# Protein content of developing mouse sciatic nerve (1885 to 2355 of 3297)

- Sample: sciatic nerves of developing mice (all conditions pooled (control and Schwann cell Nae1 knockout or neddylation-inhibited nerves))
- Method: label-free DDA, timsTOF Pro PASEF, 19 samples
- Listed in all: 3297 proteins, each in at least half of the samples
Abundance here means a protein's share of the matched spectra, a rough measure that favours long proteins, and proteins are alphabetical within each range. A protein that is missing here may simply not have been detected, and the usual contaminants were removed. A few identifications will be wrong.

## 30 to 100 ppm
gene	protein
Abca6	ATP-binding cassette sub-family A member 6
Abi2	Abl interactor 2
Abr	Active breakpoint cluster region-related protein
Acbd5	Acyl-CoA-binding domain-containing protein 5
Acp1	Low molecular weight phosphotyrosine protein phosphatase
Acp2	Lysosomal acid phosphatase
Acp3	Prostatic acid phosphatase
Adam22	Disintegrin and metalloproteinase domain-containing protein 22
Agap1	Arf-GAP with GTPase, ANK repeat and PH domain-containing protein 1
Ak5	Adenylate kinase isoenzyme 5
Akr1e2	1,5-anhydro-D-fructose reductase
Aldh3b1	Aldehyde dehydrogenase family 3 member B1
Aldh5a1	Succinate-semialdehyde dehydrogenase, mitochondrial
Als2	Alsin
Alyref	THO complex subunit 4
Amdhd2	N-acetylglucosamine-6-phosphate deacetylase
Ankib1	Ankyrin repeat and IBR domain-containing protein 1
Ano6	Anoctamin-6
Antxr2	Anthrax toxin receptor 2
Aplp2	Amyloid beta precursor like protein 2
Apoa2	Apolipoprotein A-II
Apoo	MICOS complex subunit Mic26
Araf	Serine/threonine-protein kinase A-Raf
Arf6	ADP-ribosylation factor 6
Arfgap2	ADP-ribosylation factor GTPase-activating protein 2
Arfgap3	ADP-ribosylation factor GTPase-activating protein 3
Arfgef2	Brefeldin A-inhibited guanine nucleotide-exchange protein 2
Arhgap24	Rho GTPase-activating protein 24
Arhgef1	Rho guanine nucleotide exchange factor 1
Arhgef7	Rho guanine nucleotide exchange factor 7
Arpc1a	Actin-related protein 2/3 complex subunit 1A
As3mt	Arsenite methyltransferase
Atad3a	ATPase family AAA domain-containing protein 3A
Atg3	Ubiquitin-like-conjugating enzyme ATG3
Atg5	Autophagy protein 5
Atp13a1	Endoplasmic reticulum transmembrane helix translocase
Atp2b4	Plasma membrane calcium-transporting ATPase 4
Atp5f1d	ATP synthase F(1) complex subunit delta, mitochondrial
Atp5mk	ATP synthase F(0) complex subunit k, mitochondrial
Atp6v1d	V-type proton ATPase subunit D
Atp6v1f	V-type proton ATPase subunit F
Babam2	BRISC and BRCA1-A complex member 2
Bak1	Bcl-2 homologous antagonist/killer
Bckdha	2-oxoisovalerate dehydrogenase subunit alpha, mitochondrial
Bcl2l13	Bcl-2-like protein 13
Bles03	UPF0696 protein C11orf68 homolog
Bphl	Serine hydrolase BPHL
Btf3l4	Transcription factor BTF3 homolog 4
Bub3	Mitotic checkpoint protein BUB3
Cadm2	Cell adhesion molecule 2
Calca	Calcitonin
Camk1	Calcium/calmodulin-dependent protein kinase type 1
Casp3	Caspase-3
Casp6	Caspase-6
Cbl	E3 ubiquitin-protein ligase CBL
Cbx5	Chromobox protein homolog 5
Ccny	Cyclin-Y
Cd109	CD109 antigen
Cd2ap	CD2-associated protein
Cd38	ADP-ribosyl cyclase/cyclic ADP-ribose hydrolase 1
Cd44	CD44 antigen
Cd47	Leukocyte surface antigen CD47
Cd55	Complement decay-accelerating factor, GPI-anchored
Cdc16	Cell division cycle protein 16 homolog
Cdc23	Cell division cycle protein 23 homolog
Cdc42bpb	Serine/threonine-protein kinase MRCK beta
Cdc42ep4	Cdc42 effector protein 4
Cdc5l	Cell division cycle 5-like protein
Cdk5rap3	CDK5 regulatory subunit-associated protein 3
Cdk6	Cyclin-dependent kinase 6
Cep170	Centrosomal protein of 170 kDa
Cfi	Complement factor I
Chid1	Chitinase domain-containing protein 1
Chp1	Calcineurin B homologous protein 1
Ciao1	Probable cytosolic iron-sulfur protein assembly protein CIAO1
Ciapin1	Anamorsin
Cldn19	Claudin-19
Clns1a	Methylosome subunit pICln
Clu	Clusterin
Cog4	Conserved oligomeric Golgi complex subunit 4
Comtd1	Catechol O-methyltransferase domain-containing protein 1
Cops7b	COP9 signalosome complex subunit 7b
Coro2b	Coronin-2B
Cox6b1	Cytochrome c oxidase subunit 6B1
Cox6c	Cytochrome c oxidase subunit 6C
Cplx1	Complexin-1
Cpped1	Serine/threonine-protein phosphatase CPPED1
Cpt2	Carnitine O-palmitoyltransferase 2, mitochondrial
Crbn	Protein cereblon
Creld2	Protein disulfide isomerase Creld2
Crlf3	Cytokine receptor-like factor 3
Crppa	D-ribitol-5-phosphate cytidylyltransferase
Csnk1a1	Casein kinase I isoform alpha
Csrp1	Cysteine and glycine-rich protein 1
Ctc1	CST complex subunit CTC1
Ctps2	CTP synthase 2
Ctsc	Dipeptidyl peptidase 1
Cux1	Protein CASP
Cygb	Cytoglobin
Cyp20a1	Cytochrome P450 20A1
Dctn3	Dynactin subunit 3
Dcun1d1	DCN1-like protein 1
Ddrgk1	DDRGK domain-containing protein 1
Ddt	D-dopachrome decarboxylase
Ddx39a	ATP-dependent RNA helicase DDX39A
Degs1	Sphingolipid delta(4)-desaturase DES1
Dennd4c	DENN domain-containing protein 4C
Dhrs4	Dehydrogenase/reductase SDR family member 4
Dhx36	ATP-dependent DNA/RNA helicase DHX36
Diablo	Diablo IAP-binding mitochondrial protein
Dmxl2	DmX-like protein 2
Dnaja4	DnaJ homolog subfamily A member 4
Dnajb11	DnaJ homolog subfamily B member 11
Dnajb4	DnaJ homolog subfamily B member 4
Dnajc10	DnaJ homolog subfamily C member 10
Dnajc11	DnaJ homolog subfamily C member 11
Dnajc3	DnaJ homolog subfamily C member 3
Dock10	Dedicator of cytokinesis protein 10
Dock9	Dedicator of cytokinesis protein 9
Dpm1	Dolichol-phosphate mannosyltransferase subunit 1
Dysf	Dysferlin
Efl1	Elongation factor-like GTPase 1
Efnb1	Ephrin-B1
Eif2b1	Translation initiation factor eIF2B subunit alpha
Eif3k	Eukaryotic translation initiation factor 3 subunit K
Eif4g3	Eukaryotic translation initiation factor 4 gamma 3
Elp1	Elongator complex protein 1
Elp2	Elongator complex protein 2
Emilin1	EMILIN-1
Epdr1	Mammalian ependymin-related protein 1
Epn1	Epsin-1
Erbin	Erbin
Erc1	ELKS/Rab6-interacting/CAST family member 1
Erh	Enhancer of rudimentary homolog
Ermp1	Endoplasmic reticulum metallopeptidase 1
Ewsr1	RNA-binding protein EWS
Exoc3	Exocyst complex component 3
Exoc6b	Exocyst complex component 6B
Fah	Fumarylacetoacetase
Fam234a	Protein FAM234A
Fam91a1	Protein FAM91A1
Fam98a	Protein FAM98A
Farp1	FERM, ARHGEF and pleckstrin domain-containing protein 1
Fbln1	Fibulin-1
Fcgrt	IgG receptor FcRn large subunit p51
Fgf1	Fibroblast growth factor 1
Fkbp3	Peptidyl-prolyl cis-trans isomerase FKBP3
Flii	Protein flightless-1 homolog
Fmn2	Formin-2
Fmr1	Fragile X messenger ribonucleoprotein 1
Fto	Alpha-ketoglutarate-dependent dioxygenase FTO
G3bp2	Ras GTPase-activating protein-binding protein 2
Galnt2	Polypeptide N-acetylgalactosaminyltransferase 2
Gapvd1	GTPase-activating protein and VPS9 domain-containing protein 1
Gas2l3	GAS2-like protein 3
Gas7	Growth arrest-specific protein 7
Gbe1	1,4-alpha-glucan-branching enzyme
Gcdh	Glutaryl-CoA dehydrogenase, mitochondrial
Gclc	Glutamate--cysteine ligase catalytic subunit
Gcsh	Glycine cleavage system H protein, mitochondrial
Gda	Guanine deaminase
Gga1	ADP-ribosylation factor-binding protein GGA1
Ggct	Gamma-glutamylcyclotransferase
Glb1	Beta-galactosidase
Glipr2	Golgi-associated plant pathogenesis-related protein 1
Gltp	Glycolipid transfer protein
Gmppa	Mannose-1-phosphate guanylyltransferase regulatory subunit alpha
Gmpr2	GMP reductase 2
Gng3	Guanine nucleotide-binding protein G(I)/G(S)/G(O) subunit gamma-3
Gnpda1	Glucosamine-6-phosphate deaminase 1
Gnpda2	Glucosamine-6-phosphate deaminase 2
Gpt2	Alanine aminotransferase 2
Gpx1	Glutathione peroxidase 1
Gpx7	Glutathione peroxidase 7
Gpx8	Probable glutathione peroxidase 8
Grb2	Growth factor receptor-bound protein 2
Grhpr	Glyoxylate reductase/hydroxypyruvate reductase
Gsk3a	Glycogen synthase kinase-3 alpha
Gstm7	Glutathione S-transferase Mu 7
Gsto1	Glutathione S-transferase omega-1
Gulp1	PTB domain-containing engulfment adapter protein 1
Hbs1l	HBS1-like protein
Hccs	Holocytochrome c-type synthase
Hdac2	Histone deacetylase 2
Heatr5a	HEAT repeat-containing protein 5A
Hectd1	E3 ubiquitin-protein ligase HECTD1
Hectd3	E3 ubiquitin-protein ligase HECTD3
Hint1	Adenosine 5'-monophosphoramidase HINT1
Hint3	Adenosine 5'-monophosphoramidase HINT3
Hmox1	Heme oxygenase 1
Hnmt	Histamine N-methyltransferase
Hnrnph2	Heterogeneous nuclear ribonucleoprotein H2
Hpca	Neuron-specific calcium-binding protein hippocalcin
Hrg	Histidine-rich glycoprotein
Hs2st1	Heparan sulfate 2-O-sulfotransferase 1
Hspa12b	Heat shock 70 kDa protein 12B
Hspa13	Heat shock 70 kDa protein 13
Ifi30	Gamma-interferon-inducible lysosomal thiol reductase
Ikbip	Inhibitor of nuclear factor kappa-B kinase-interacting protein
Il1rap	Interleukin-1 receptor accessory protein
Impact	Protein IMPACT
Impdh2	Inosine-5'-monophosphate dehydrogenase 2
Inpp5f	Phosphatidylinositide phosphatase SAC2
Jak1	Tyrosine-protein kinase JAK1
Kcna1	Potassium voltage-gated channel subfamily A member 1
Kcna2	Potassium voltage-gated channel subfamily A member 2
Kif1c	Kinesin-like protein KIF1C
Kpna1	Importin subunit alpha-5
Lbr	Delta(14)-sterol reductase LBR
Ldah	Lipid droplet-associated hydrolase
Lgals9	Galectin-9
Lima1	LIM domain and actin-binding protein 1
Lims1	LIM and senescent cell antigen-like-containing domain protein 1
Lipa	Lysosomal acid lipase/cholesteryl ester hydrolase
Lmf2	Lipase maturation factor 2
Lnpep	Leucyl-cystinyl aminopeptidase
Lpcat1	Lysophosphatidylcholine acyltransferase 1
Lsamp	Limbic system-associated membrane protein
Lypla1	Acyl-protein thioesterase 1
Macroh2a2	Core histone macro-H2A.2
Man2a1	Alpha-mannosidase 2
Map7d1	MAP7 domain-containing protein 1
Mapk9	Mitogen-activated protein kinase 9
Marcksl1	MARCKS-related protein
Mavs	Mitochondrial antiviral-signaling protein
Mboat7	Membrane-bound acylglycerophosphatidylinositol O-acyltransferase MBOAT7
Mccc1	Methylcrotonoyl-CoA carboxylase subunit alpha, mitochondrial
Memo1	Protein MEMO1
Mfap2	Microfibrillar-associated protein 2
Mfap5	Microfibrillar-associated protein 5
Mff	Mitochondrial fission factor
Mgst3	Glutathione S-transferase 3, mitochondrial
Mindy3	Ubiquitin carboxyl-terminal hydrolase MINDY-3
Mon2	Protein MON2 homolog
Mospd2	Motile sperm domain-containing protein 2
Mpp1	55 kDa erythrocyte membrane protein
Mpst	3-mercaptopyruvate sulfurtransferase
Msmo1	Methylsterol monooxygenase 1
Mta1	Metastasis-associated protein MTA1
Mtch1	Mitochondrial carrier homolog 1
Mtdh	Protein LYRIC
Mtpn	Myotrophin
Mtx2	Metaxin-2
Mxra7	Matrix-remodeling-associated protein 7
Myef2	Myelin expression factor 2
Myl9	Myosin regulatory light polypeptide 9
Myo7a	Unconventional myosin-VIIa
Naa15	N-alpha-acetyltransferase 15, NatA auxiliary subunit
Ncald	Neurocalcin-delta
Nckipsd	NCK-interacting protein with SH3 domain
Nde1	Nuclear distribution protein nudE homolog 1
Ndrg3	Protein NDRG3
Ndufa8	NADH dehydrogenase [ubiquinone] 1 alpha subcomplex subunit 8
Ndufb4	NADH dehydrogenase [ubiquinone] 1 beta subcomplex subunit 4
Ndufb5	NADH dehydrogenase [ubiquinone] 1 beta subcomplex subunit 5, mitochondrial
Ndufb6	NADH dehydrogenase [ubiquinone] 1 beta subcomplex subunit 6
Ndufb7	NADH dehydrogenase [ubiquinone] 1 beta subcomplex subunit 7
Nedd4l	E3 ubiquitin-protein ligase NEDD4-like
Nfkb1	Nuclear factor NF-kappa-B p105 subunit
Nfkb2	Nuclear factor NF-kappa-B p100 subunit
Nfs1	Cysteine desulfurase
Nherf1	Na(+)/H(+) exchange regulatory cofactor NHE-RF1
Nif3l1	NIF3-like protein 1
Nop56	Nucleolar protein 56
Nrbp1	Nuclear receptor-binding protein
Nsun2	RNA cytosine C(5)-methyltransferase NSUN2
Nt5c3a	Cytosolic 5'-nucleotidase 3A
Nt5c3b	7-methylguanosine phosphate-specific 5'-nucleotidase
Nudcd1	NudC domain-containing protein 1
Nudt7	Peroxisomal coenzyme A diphosphatase NUDT7
Nup214	Nuclear pore complex protein Nup214
Nxf1	Nuclear RNA export factor 1
Oplah	5-oxoprolinase
Osbpl2	Oxysterol-binding protein-related protein 2
P06330	Ig heavy chain V region AC38 205.12
P4ha2	Prolyl 4-hydroxylase subunit alpha-2
Pacsin3	Protein kinase C and casein kinase II substrate protein 3
Paip2	Polyadenylate-binding protein-interacting protein 2
Pald1	Paladin
Palmd	Palmdelphin
Paox	Peroxisomal N(1)-acetyl-spermine/spermidine oxidase
Parp1	Poly [ADP-ribose] polymerase 1
Pcca	Propionyl-CoA carboxylase alpha chain, mitochondrial
Pcsk1n	ProSAAS
Pcyt1a	Choline-phosphate cytidylyltransferase A
Pdap1	28 kDa heat- and acid-stable phosphoprotein
Pdgfrb	Platelet-derived growth factor receptor beta
Pdhx	Pyruvate dehydrogenase protein X component, mitochondrial
Pdk3	[Pyruvate dehydrogenase (acetyl-transferring)] kinase isozyme 3, mitochondrial
Pdpr	Pyruvate dehydrogenase phosphatase regulatory subunit, mitochondrial
Pds5b	Sister chromatid cohesion protein PDS5 homolog B
Pex5	Peroxisomal targeting signal 1 receptor
Pex5l	PEX5-related protein
Phyhipl	Phytanoyl-CoA hydroxylase-interacting protein-like
Pip4k2b	Phosphatidylinositol 5-phosphate 4-kinase type-2 beta
Pip4k2c	Phosphatidylinositol 5-phosphate 4-kinase type-2 gamma
Pkn1	Serine/threonine-protein kinase N1
Plpbp	Pyridoxal phosphate homeostasis protein
Plxna1	Plexin-A1
Plxnb1	Plexin-B1
Pmm1	Phosphomannomutase 1
Pmpcb	Mitochondrial-processing peptidase subunit beta
Pofut1	GDP-fucose protein O-fucosyltransferase 1
Pofut2	GDP-fucose protein O-fucosyltransferase 2
Poglut1	Protein O-glucosyltransferase 1
Ppm1g	Protein phosphatase 1G
Ppp1cc	Serine/threonine-protein phosphatase PP1-gamma catalytic subunit
Ppp1r2	Protein phosphatase inhibitor 2
Ppp4c	Serine/threonine-protein phosphatase 4 catalytic subunit
Praf2	PRA1 family protein 2
Prdx3	Thioredoxin-dependent peroxide reductase, mitochondrial
Preb	Guanine nucleotide-exchange factor SEC12
Prkaa1	5'-AMP-activated protein kinase catalytic subunit alpha-1
Prkag1	5'-AMP-activated protein kinase subunit gamma-1
Prkci	Protein kinase C iota type
Prkcq	Protein kinase C theta type
Prkg1	cGMP-dependent protein kinase 1
Prnp	Major prion protein
Prpf31	U4/U6 small nuclear ribonucleoprotein Prp31
Prune2	Protein prune homolog 2
Prxl2b	Prostamide/prostaglandin F synthase
Psmd8	26S proteasome non-ATPase regulatory subunit 8
Psmf1	Proteasome inhibitor PI31 subunit
Ptbp3	Polypyrimidine tract-binding protein 3
Ptges2	Prostaglandin E synthase 2
Ptk2	Focal adhesion kinase 1
Ptpn1	Tyrosine-protein phosphatase non-receptor type 1
Pvalb	Parvalbumin alpha
Qrich1	Transcriptional regulator QRICH1
Rab22a	Ras-related protein Rab-22A
Rab2b	Ras-related protein Rab-2B
Rab34	Ras-related protein Rab-34
Rab3gap1	Rab3 GTPase-activating protein catalytic subunit
Rab8a	Ras-related protein Rab-8A
Ralb	Ras-related protein Ral-B
Rap1gap	Rap1 GTPase-activating protein 1
Rap2c	Ras-related protein Rap-2c
Rcc1	Regulator of chromosome condensation
Rcc2	Protein RCC2
Rdh14	Retinol dehydrogenase 14
Reck	Reversion-inducing cysteine-rich protein with Kazal motifs
Reep2	Receptor expression-enhancing protein 2
Rer1	Protein RER1
Rexo2	Oligoribonuclease, mitochondrial
Rhobtb3	Rho-related BTB domain-containing protein 3
Rnf14	E3 ubiquitin-protein ligase RNF14
Rpa1	Replication protein A 70 kDa DNA-binding subunit
Rpl14	Large ribosomal subunit protein eL14
Rpl27	Large ribosomal subunit protein eL27
Rpl8	Large ribosomal subunit protein uL2
Rps12	Small ribosomal subunit protein eS12
Rps23	Small ribosomal subunit protein uS12
Rps9	Small ribosomal subunit protein uS4
Rwdd1	RWD domain-containing protein 1
S100a1	Protein S100-A1
Saraf	Store-operated calcium entry-associated regulatory factor
Sart3	Spliceosome associated factor 3, U4/U6 recycling protein
Sbf1	Myotubularin-related protein 5
Scamp1	Secretory carrier-associated membrane protein 1
Scamp2	Secretory carrier-associated membrane protein 2
Sec61b	Protein transport protein Sec61 subunit beta
Sec62	Translocation protein SEC62
Seh1l	Nucleoporin SEH1
Selenot	Thioredoxin reductase-like selenoprotein T
Septin3	Neuronal-specific septin-3
Septin6	Septin-6
Serpina3n	Serine protease inhibitor A3N
Serpind1	Heparin cofactor 2
Serpine2	Glia-derived nexin
Sestd1	SEC14 domain and spectrin repeat-containing protein 1
Setd3	Actin-histidine N-methyltransferase
Setd7	Histone-lysine N-methyltransferase SETD7
Sf1	Splicing factor 1
Sf3a2	Splicing factor 3A subunit 2
Sfxn1	Sideroflexin-1
Sh3bgrl	Adapter Sh3bgrl
Sh3glb1	Endophilin-B1
Slc1a5	Neutral amino acid transporter B(0)
Smad2	Mothers against decapentaplegic homolog 2
Smad4	Mothers against decapentaplegic homolog 4
Smap1	Stromal membrane-associated protein 1
Smarca5	SWI/SNF-related matrix-associated actin-dependent regulator of chromatin subfamily A member 5
Smarcb1	SWI/SNF-related matrix-associated actin-dependent regulator of chromatin subfamily B member 1
Smtn	Smoothelin
Snap23	Synaptosomal-associated protein 23
Snca	Alpha-synuclein
Snrnp70	U1 small nuclear ribonucleoprotein 70 kDa
Snrpa1	U2 small nuclear ribonucleoprotein A'
Snrpb/Snrpn	Small nuclear ribonucleoprotein-associated protein B
Sntb2	Beta-2-syntrophin
Snx3	Sorting nexin-3
Sod2	Superoxide dismutase [Mn], mitochondrial
Sod3	Extracellular superoxide dismutase [Cu-Zn]
Sorbs3	Vinexin
Sorcs1	VPS10 domain-containing receptor SorCS1
Spock2	Testican-2
Sqor	Sulfide:quinone oxidoreductase, mitochondrial
Srprb	Signal recognition particle receptor subunit beta
Srsf10	Serine/arginine-rich splicing factor 10
Ssb	Lupus La protein homolog
Stab1	Stabilin-1
Stambp	STAM-binding protein
Stat6	Signal transducer and transcription activator 6
Stim1	Stromal interaction molecule 1
Stk4	Serine/threonine-protein kinase 4
Stom	Stomatin
Stx1a	Syntaxin-1A
Stx7	Syntaxin-7
Sub1	Activated RNA polymerase II transcriptional coactivator p15
Suclg2	Succinate--CoA ligase [GDP-forming] subunit beta, mitochondrial
Supt16h	FACT complex subunit SPT16
Supt5h	Transcription elongation factor SPT5
Syap1	Synapse-associated protein 1
Syne2	Nesprin-2
Synj2bp	Synaptojanin-2-binding protein
Tacc1	Transforming acidic coiled-coil-containing protein 1
Tagln	Transgelin
Tbc1d23	TBC1 domain family member 23
Tbcc	Tubulin-specific chaperone C
Tbl2	Transducin beta-like protein 2
Tcea1	Transcription elongation factor A protein 1
Tcn2	Transcobalamin-2
Tcp11l1	T-complex protein 11-like protein 1
Tfrc	Transferrin receptor protein 1
Tigar	Fructose-2,6-bisphosphatase TIGAR
Timm44	Mitochondrial import inner membrane translocase subunit TIM44
Tmem165	Putative divalent cation/proton antiporter TMEM165
Tmod1	Tropomodulin-1
Tmx1	Thioredoxin-related transmembrane protein 1
Tmx4	Thioredoxin-related transmembrane protein 4
Tollip	Toll-interacting protein
Tor1b	Torsin-1B
Tprg1l	Tumor protein p63-regulated gene 1-like protein
Tra2b	Transformer-2 protein homolog beta
Trim3	Tripartite motif-containing protein 3
Trim36	E3 ubiquitin-protein ligase Trim36
Trio	Triple functional domain protein
Tspan15	Tetraspanin-15
Ttc1	Tetratricopeptide repeat protein 1
Tubgcp2	Gamma-tubulin complex component 2
Txn	Thioredoxin
Txndc12	Thioredoxin domain-containing protein 12
U2af1	Splicing factor U2AF 35 kDa subunit
Uap1	UDP-N-acetylhexosamine pyrophosphorylase
Ubash3b	Ubiquitin-associated and SH3 domain-containing protein B
Ube2d3/Ube2d2	Ubiquitin-conjugating enzyme E2 D3
Ube2l3	Ubiquitin-conjugating enzyme E2 L3
Ube2m	NEDD8-conjugating enzyme Ubc12
Ube2z	Ubiquitin-conjugating enzyme E2 Z
Uchl5	Ubiquitin carboxyl-terminal hydrolase isozyme L5
Ufsp2	Ufm1-specific protease 2
Uqcr10	Cytochrome b-c1 complex subunit 9
Uqcrb	Cytochrome b-c1 complex subunit 7
Uqcrh	Cytochrome b-c1 complex subunit 6, mitochondrial
Vamp1	Vesicle-associated membrane protein 1
Vcan	Versican core protein
Vma21	Vacuolar ATPase assembly integral membrane protein Vma21
Vps11	Vacuolar protein sorting-associated protein 11 homolog
Vps16	Vacuolar protein sorting-associated protein 16 homolog
Vps26c	Vacuolar protein sorting-associated protein 26C
Vps4b	Vacuolar protein sorting-associated protein 4B
Vps50	Syndetin
Wasf2	Actin-binding protein WASF2
Wdr26	WD repeat-containing protein 26
Wdr47	WD repeat-containing protein 47
Wdr48	WD repeat-containing protein 48
Wdr77	Methylosome protein WDR77
Wipi2	WD repeat domain phosphoinositide-interacting protein 2
Wwp1	NEDD4-like E3 ubiquitin-protein ligase WWP1
Xpot	Exportin-T
Zw10	Centromere/kinetochore protein zw10 homolog